Enpep – Glutamyl aminopeptidase, Mus musculus

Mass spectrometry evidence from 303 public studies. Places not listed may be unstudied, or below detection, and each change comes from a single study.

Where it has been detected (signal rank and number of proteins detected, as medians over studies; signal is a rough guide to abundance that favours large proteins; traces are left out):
- glomeruli [no. 27 of 9700 (1 study)]
- kidney glomerulus [no. 33 of 8800 (1 study)]
- feces (microbial community with Mus musculus) [no. 22 of 500 (4 studies, 11 to 30)]
- small intestine epithelium [no. 88 of 4200 (2 studies, 34 to 140)]
- feces [no. 34 of 560 (2 studies, 14 to 55)]
- glomerulus [no. 95 of 4200 (5 studies, 60 to 570)]
- liver sinusoidal endothelial cells [no. 130 of 6500 (1 study)]
- cortical thymic epithelial cells [no. 100 of 2900 (1 study)]
- cerebral microvessels [no. 91 of 2300 (1 study)]
- jejunum [no. 180 of 4500 (4 studies, 32 to 450)]
- intestinal villus [no. 96 of 1000 (1 study)]
- feces (Mus musculus with microbial community) [no. 49 of 170 (1 study)]
- small intestine [no. 320 of 6000 (2 studies, 280 to 350)]
- gonadal white adipose tissue [no. 140 of 1000 (1 study)]
- ileum [no. 180 of 1600 (3 studies, 91 to 220)]
- liver endothelial cells [no. 310 of 4100 (1 study)]
- type II pneumocytes [no. 200 of 1600 (1 study)]
- urine [no. 190 of 1300 (2 studies, 100 to 280)]
- forebrain [no. 480 of 7600 (1 study)]
- cecal contents (microbial community with Mus musculus) [no. 240 of 1800 (1 study)]
- bronchoalveolar lavage fluid [no. 190 of 1100 (3 studies, 160 to 310)]
- kidney tubules [no. 480 of 6100 (2 studies)]
- kidney [no. 430 of 4800 (28 studies, middle half 270 to 500)]
- pre-B cells [no. 350 of 3100 (1 study)]
- intestine [no. 490 of 6000 (4 studies, 80 to 720)]
- lung [no. 460 of 5000 (21 studies, middle half 270 to 630)]
- ovary [no. 560 of 6900 (2 studies, 61 to 1100)]
- alveolar type 2 cells [no. 430 of 3700 (1 study)]
- ileum (Mus musculus with Schistosoma mansoni) [no. 230 of 1100 (1 study)]
- intestinal organoids [no. 490 of 4400 (2 studies, 380 to 600)]
- gonadal white adipocytes [no. 780 of 7600 (1 study)]
- intestinal juice [no. 190 of 360 (1 study)]
- visceral adipose tissue [no. 820 of 6300 (2 studies, 700 to 950)]
- blood serum [no. 250 of 520 (1 study)]
- thymus [no. 990 of 7900 (2 studies, 840 to 1100)]
- gonadal adipose tissue [no. 890 of 6400 (1 study)]
- mesangial cells [no. 660 of 3500 (1 study)]
- glomerular endothelial cells [no. 760 of 4000 (1 study)]
- kidney (Mus musculus with Mouse kidney parvovirus) [no. 550 of 2100 (1 study)]
- forearm bone [no. 970 of 6400 (1 study)]
- full-grown oocytes [no. 720 of 3400 (1 study)]
- brain endothelial cells [no. 820 of 4300 (5 studies, 660 to 2900)]
- kidney cortex [no. 520 of 1700 (2 studies, 450 to 600)]
- blastocyst [no. 840 of 4300 (4 studies, 380 to 2800)]
- epididymal white adipose tissue [no. 900 of 4800 (5 studies, 490 to 2900)]
- intestinal smooth muscle [no. 420 of 960 (1 study)]
- calvaria [no. 900 of 4600 (1 study)]
- lung tumor [no. 950 of 5000 (2 studies, 180 to 1700)]
- hepatocytes [no. 870 of 3900 (5 studies, 730 to 1900)]
- lung neutrophils [no. 960 of 3800 (1 study)]
- blood plasma [no. 570 of 1200 (2 studies, 540 to 610)]
- Hepa 1-6 cells [no. 1400 of 7800 (1 study)]
- abscess interface (Mus musculus with Staphylococcus aureus) [no. 770 of 2200 (1 study)]
- mammary xenograft tumor (Homo sapiens with Mus musculus) [no. 1600 of 8100 (1 study)]
- aorta [no. 1200 of 4400 (3 studies, 630 to 1800)]
- liver [no. 1200 of 4900 (82 studies, middle half 910 to 1500)]
- tendon [no. 1100 of 3600 (1 study)]
- subcutaneous adipose tissue [no. 1400 of 6200 (2 studies, 1300 to 1500)]
- subcutaneous white adipose tissue [no. 1400 of 6100 (3 studies, 1200 to 1600)]
- thoracic aorta [no. 1600 of 7900 (1 study)]
- pulmonary artery smooth muscle cells [no. 870 of 2200 (1 study)]
- large intestine [no. 1700 of 7300 (1 study)]
- intestinal crypt (Paneth cell-enriched) [no. 620 of 1000 (1 study)]
- primary hepatocytes [no. 1400 of 4900 (2 studies, 1200 to 1600)]
- cecum [no. 1300 of 4200 (1 study)]
- kidney abscess (Mus musculus with Staphylococcus aureus) [no. 960 of 2100 (1 study)]
- liver-recruited macrophages [no. 1500 of 4600 (1 study)]
- stomach [no. 2000 of 7700 (3 studies, 1900 to 3500)]
- podocytes [no. 1700 of 5500 (2 studies, 6 to 3400)]
- adipose tissue [no. 1900 of 6500 (1 study)]
- sciatic nerve [no. 2000 of 6700 (4 studies, 1100 to 3000)]
- diaphragm [no. 1900 of 6100 (1 study)]
- reprogrammed hepatocytes [no. 1500 of 3800 (1 study)]
- mIMCD3 cells [no. 1800 of 5400 (1 study)]
- intestinal epithelial cells [no. 2200 of 7300 (1 study)]
- muscle [no. 1500 of 3500 (2 studies, 870 to 2100)]
- brown adipose tissue [no. 1800 of 4600 (9 studies, middle half 1300 to 1900)]
- heart [no. 1800 of 4800 (15 studies, middle half 1400 to 3100)]
- cardiomyocytes [no. 2100 of 5800 (2 studies, 1400 to 2800)]
- alveolar macrophages [no. 1700 of 4000 (1 study)]
- colon [no. 2500 of 7500 (5 studies, 740 to 3100)]
- aortic root [no. 1400 of 2400 (1 study)]
- pancreatic islets [no. 2400 of 7200 (4 studies, 1000 to 2700)]
- hepatoma cells [no. 2700 of 8600 (1 study)]
- heart left ventricle [no. 2100 of 5100 (2 studies, 2000 to 2200)]
- superior mesenteric artery [no. 1500 of 2400 (1 study)]
- soleus muscle [no. 2200 of 4900 (4 studies, 2100 to 3200)]
- hypothalamus [no. 2500 of 6600 (2 studies, 1100 to 4000)]
- spleen [no. 2900 of 8100 (5 studies, 1900 to 5200)]
- fibroblasts [no. 2300 of 4800 (1 study)]
- cardiac outflow tract [no. 2600 of 6200 (1 study)]
- distal colon [no. 2600 of 6000 (1 study)]
- left atrium [no. 2500 of 5300 (2 studies, 2300 to 2600)]
- MIN6 cells [no. 2600 of 5600 (2 studies, 1200 to 4000)]
- fetal liver HSPCs [no. 2200 of 3800 (1 study)]
- right atrium [no. 2700 of 5500 (2 studies, 2700 to 2800)]
- circle of Willis [no. 2300 of 4000 (1 study)]
- bone marrow [no. 3300 of 7600 (2 studies, 3200 to 3500)]
- astrocytes [no. 3100 of 6200 (1 study)]
- dorsal root ganglion [no. 3500 of 7900 (3 studies, 2200 to 4100)]
- quadriceps muscle [no. 2700 of 4700 (2 studies, 2400 to 3000)]
- skeletal muscle [no. 2600 of 4200 (4 studies, 2400 to 3800)]
- cortex [no. 3300 of 6700 (1 study)]
- right ventricle [no. 2900 of 4900 (3 studies, 2200 to 3000)]
- proximal colon [no. 3200 of 5900 (1 study)]
- colon epithelial cells [no. 3400 of 6800 (1 study)]
- brain [no. 3400 of 6000 (16 studies, middle half 2500 to 3600)]
- cerebral cortex [no. 3700 of 7000 (3 studies, 1600 to 3700)]
- gastrocnemius muscle [no. 3000 of 4700 (2 studies, 2600 to 3500)]
- left ventricle [no. 3100 of 4900 (4 studies, 2500 to 3200)]
- hippocampus [no. 3800 of 6800 (5 studies, 1400 to 5300)]
- spermatogonia [no. 4200 of 7300 (1 study)]
- prefrontal cortex [no. 4100 of 6400 (1 study)]
- thalamus [no. 4800 of 8800 (1 study)]
- retina [no. 4600 of 7700 (1 study)]
- cultured microglia [no. 4700 of 7000 (1 study)]

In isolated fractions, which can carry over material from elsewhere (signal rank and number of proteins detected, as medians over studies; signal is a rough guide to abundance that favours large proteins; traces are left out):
- intestine, integral membranes [no. 12 of 1900 (1 study)]
- kidney, integral membranes [no. 33 of 1700 (1 study)]
- lung, extracellular vesicles [no. 56 of 2600 (1 study)]
- kidney, extracted fraction [no. 61 of 2300 (1 study)]
- lung, integral membranes [no. 99 of 2200 (1 study)]
- adipocytes, extracellular vesicles [no. 170 of 1800 (1 study)]
- feces, extracellular proteins (Mus musculus with microbial community) [no. 81 of 370 (1 study)]
- intestinal organoids, mitochondria [no. 230 of 2700 (1 study)]
- lung, insoluble fraction [no. 250 of 2000 (1 study)]
- brown adipose tissue, mitochondria [no. 230 of 1500 (1 study)]
- lung, soluble fraction [no. 290 of 1900 (1 study)]
- small intestine, extracellular vesicles [no. 200 of 900 (1 study)]
- MC3T3-E1 cells, matrix vesicles [no. 270 of 1600 (1 study)]
- brain microvessels, microvascular fragments [no. 720 of 9100 (1 study)]
- primary hepatocytes, insoluble fraction [no. 360 of 2200 (1 study)]
- lung, nuclear extract [no. 910 of 7400 (1 study)]
- primary hepatocytes, culture medium [no. 580 of 2900 (1 study)]
- liver, cytoplasm [no. 1000 of 6600 (1 study)]
- gonadal white adipocytes, culture medium [no. 1100 of 6900 (1 study)]
- primary myoblasts, cytoplasm [no. 1100 of 3800 (1 study)]
- liver, post-nuclear supernatant [no. 1100 of 3800 (1 study)]

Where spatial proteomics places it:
- plasma membrane [liver]

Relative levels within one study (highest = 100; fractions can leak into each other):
- left atrium 100, right atrium 64, right ventricle 50, left ventricle 34
- podocytes 100, mesangial cells 2, glomerular endothelial cells 2
- kidney 100, liver 40, brain 13
- intestinal villus 100, intestinal smooth muscle 25, intestinal crypt (Paneth cell-enriched) 15
- kidney 100, lung 66
- kidney 100, liver 44, brain 22
- lung 100, kidney 88, small intestine 87, gonadal adipose tissue 53, down to bone marrow 9
- sciatic nerve 100, dorsal root ganglion 33, dorsal spinal cord 20, paw skin 15

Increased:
- blastocyst vs full-grown oocyte, in blastocysts from C57BL/6J female x PWK/PhJ male mice, cultured in vitro from 8-cell embryos vs full-grown oocytes of C57BL/6J female mice: 2.6-fold (n=2)
- adenine-induced chronic kidney disease vs control diet, both vehicle-treated, in tibial bone marrow of adult male C57BL/6JCrl mice: 1.5-fold (n=5)
- leukemia with heterozygous mutant IL7R vs control pro/pre-B cells, in sorted CD45-intermediate B220-intermediate IgM-negative pro- and pre-B cell precursors from bone marrow of mice: 61-fold (n=3)
- leukemia with homozygous mutant IL7R vs control pro/pre-B cells, in sorted CD45-intermediate B220-intermediate IgM-negative pro- and pre-B cell precursors from bone marrow of mice: 290-fold (n=3)
- 4 weeks vs 1 week of age, in brain of C57BL/6J mice: 2-fold (n=9)
- germ-free vs conventional microbiota, in cecum of adult female C57BL/6J mice: 4.5-fold (n=7)
- COX10 knockout vs wild type, in gastrocnemius muscle of adult male mice: 2.6-fold (n=3)
- hymeglusin vs untreated control, in mouse small intestinal organoids grown in culture: 2-fold (n=3)
- differentiated enterocyte-like state (Wnt inhibition with IWP-2) vs crypt-like state (Wnt stimulation with CHIR99021), in mini-gut organoids grown from mouse Lgr5+ intestinal stem cells in Matrigel: 860-fold (n=3)
- differentiated (Wnt inhibition, IWP-2) vs crypt-like (Wnt stimulation, CHIR99021), in mini-gut organoids grown in Matrigel from mouse Lgr5+ intestinal stem cells: 830-fold (n=3)
- 4-OHT-induced Cdk8 deletion (Cdk8/19 knockout) vs ethanol vehicle, in small intestinal organoids from VillinCreER T2 Cdk8 flox/flox Cdk19 knockout mice: 1.7-fold (n=3)
- 4 weeks vs 1 week of age, in liver of C57BL/6J mice: 2.4-fold (n=10)
- p62 S351A knock-in vs p62 wild type, both with hepatocyte Atg7 knockout, in cytoplasmic fraction of livers from 3-month-old C57BL/6 mice: 2.3-fold
- p62 T352A knock-in vs p62 wild type, both with hepatocyte Atg7 knockout, in cytoplasmic fraction of livers from 3-month-old C57BL/6 mice: 3.6-fold
- long-acting glucagon analogue vs vehicle, chow diet, in liver of mice: 1.7-fold (n=4)
- long-acting glucagon analogue vs vehicle, wild type on high-fat diet, in liver of mice: 2-fold (n=4)
- day 21 vs day 7 of osteogenic differentiation, in matrix vesicles isolated from extracellular matrix of MC3T3-E1 mouse osteoblast cultures: 2.9-fold (n=3)
- beta-cell Vps41 knockout vs floxed control, in pancreatic islets of female mice: 2.4-fold (n=3)
- voluntary wheel running vs sedentary, female mice at ZT16, in quadriceps muscle of young mice: 1.5-fold (n=3)
- 14-week-old vs 4-week-old females, in sciatic nerve of C57BL/6J mice: 1.9-fold (n=3)
- dietary restriction vs ad libitum feeding, in small intestinal crypts of young mice: 1.8-fold (n=4)

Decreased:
- FOXO inhibitor vs none, both under mTOR inhibitor for 5 days, in single pre-implantation mouse embryos: 1.8-fold (n=4)
- CPT1 inhibitor vs none, both under mTOR inhibitor for 5 days, in single pre-implantation mouse embryos: 2-fold (n=4)
- FOXO inhibitor vs none, both with L-carnitine under mTOR inhibitor for 5 days, in single pre-implantation mouse embryos: 2.7-fold (n=5)
- LPS (48 h) vs unchallenged, wild type mice, in bronchoalveolar lavage fluid of mice: 3.4-fold
- LPS (48 h) vs unchallenged, mannose receptor knockout mice, in bronchoalveolar lavage fluid of mice: 4.4-fold
- wild-type C. rodentium-attached cells (6 dpi) vs uninfected, in EpCAM+ colonic epithelial cells sorted from distal colon of C57BL/6 mice: 1.6-fold (n=3)
- 8 weeks high-fat diet vs 8 weeks regular chow, in epididymal visceral white adipose tissue of mice: 21-fold (n=5)
- 4 weeks high-fat diet then 4 weeks chow vs 8 weeks regular chow, in epididymal visceral white adipose tissue of mice: 16-fold (n=5)
- medium from Atg7 knockout adipocytes vs medium from wild type adipocytes, both on high-fat diet, in medium conditioned for 24 h by gonadal white adipose tissue adipocytes from high-fat-diet-fed mice: 1.9-fold (n=4)
- unilateral ureteral obstruction vs sham operation, in kidney of adult mice: 3.3-fold (n=5)
- DEN-induced tumor vs saline-treated liver, in mitochondria isolated from liver of adult C3H/HeJ mice: 5.3-fold (n=8)
- DEN-induced tumor vs nontumor tissue of DEN-treated mice, in mitochondria isolated from liver of adult C3H/HeJ mice: 3.1-fold (n=9)
- hepatocyte-specific HyD-LIR-Venus expression (Alb-Cre) vs HyD-LIR flox/flox control without Cre, in livers of 5-week-old HyD-LIR flox/flox mice: 2.8-fold
- SEKI melanoma xenograft cachexia vs tumour-free controls, males, in liver of BALB/c nude mice: 1.4-fold (n=2)
- CDAHFD vs regular chow, in liver of mice: 1.5-fold (n=6)
- high-fat diet vs normal chow diet, in liver of adult male C57BL/6J mice: 1.7-fold (n=2)
- hepatocyte Tsc1 knockout vs wild type, in livers of adult female mice after 24 h fasting: 1.4-fold (n=4)
- hepatocyte Tsc1 knockout with RagA GTP vs wild type, in livers of adult female mice after 24 h fasting: 1.7-fold (n=4)
- advanced NASH (fibrotic) vs normal, in liver of mice: 1.5-fold (n=8)
- hepatocyte-specific Atg7 knockout vs control, in cytoplasmic fraction of livers from 3-month-old C57BL/6 mice: 3.7-fold
- bleomycin vs saline, in Vcan heterozygous mice, in lung tissue of mice: 1.7-fold (n=3)
- bleomycin (21 days) vs PBS, in wild type, in lung of adult C57BL/6J mice: 1.6-fold (n=3)
- Tmed6 knockdown vs control, in mouse MIN6 pancreatic beta-cells: 1.7-fold (n=4)
- imiquimod with vehicle gel vs vehicle gel only, in back skin of adult mice: 2-fold (n=6)
- 4 weeks vs 1 week of age, in spleen of C57BL/6J mice: 1.8-fold (n=10)
- high-fat diet in low responders vs control diet, in visceral white adipose tissue of adult male C57BL/6 mice: 2-fold (n=6)

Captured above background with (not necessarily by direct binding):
- LysoTag lysosome IP vs mock IP, VPS35 D620N, in anti-HA pull-downs from immortalized mouse embryonic fibroblasts: quantified only in D620N lysosome IP (n=6)

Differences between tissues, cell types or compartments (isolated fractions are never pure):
- brain capillary fraction vs whole brain lysate, in Mus musculus: 5.8-fold higher (n=4)
- isolated brain endothelial cells vs full brain tissue, in Mus musculus: 1700-fold higher (n=4)
- cTECs vs mTECs, in Mus musculus: 2.6-fold higher (n=3)
- dorsal spinal cord vs dorsal root ganglia, in Mus musculus: 1.6-fold lower (n=6)
- crypt region (Paneth cell-enriched) vs villi, in laser-capture microdissected regions of mouse small intestine: 6.6-fold lower (n=3)
- villi vs crypts, both pair-fed, in Mus musculus: 7.4-fold higher (n=7)
- kidney vs brain, in Mus musculus: 7.4-fold higher (n=2)
- kidney vs brain, in Mus musculus: 4.4-fold higher (n=2)
- kidney vs liver, ZT4, in Mus musculus nuclear extract: 2.9-fold higher (n=3)
- kidney vs liver, ZT7, in Mus musculus nuclear extract: 3.3-fold higher (n=3)
- kidney vs liver, ZT10, in Mus musculus nuclear extract: 3-fold higher (n=3)
- left atrium vs left ventricle, in heart tissue of mice: 2.7-fold higher (n=3)
- Lgr5-high cells vs Lgr5-low cells, in Mus musculus: 3.7-fold lower (n=12)
- liver vs brain, in Mus musculus: 3-fold higher (n=2)
- liver vs brain, in Mus musculus: 1.9-fold higher (n=2)
- lung vs kidney, in Mus musculus: 1.8-fold lower (n=3)
- lung vs liver, in Mus musculus membranes: 8.5-fold higher (n=3)
- lung vs liver, ZT7, in Mus musculus nuclear extract: 12-fold higher (n=3)
- lung vs liver, ZT10, in Mus musculus nuclear extract: 6.7-fold higher (n=3)
- podocytes vs endothelial cells, in Mus musculus: 64-fold higher (n=5)
- epithelial cell-enriched fraction vs whole jejunum tissue, in Mus musculus: 3.6-fold higher (n=9)
- tendon vs central muscle, in soleus muscle of mice, dissected into parts: quantified only in tendon (n=4)
- tendon vs muscle-tendon junction, in soleus muscle of mice, dissected into parts: 12-fold higher (n=4)

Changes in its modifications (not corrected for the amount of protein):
- S208 phosphorylation (P16406): chronic insulin vs untreated, both insulin-stimulated, in mouse 3T3-L1 adipocytes differentiated in culture: 3-fold higher (n=4)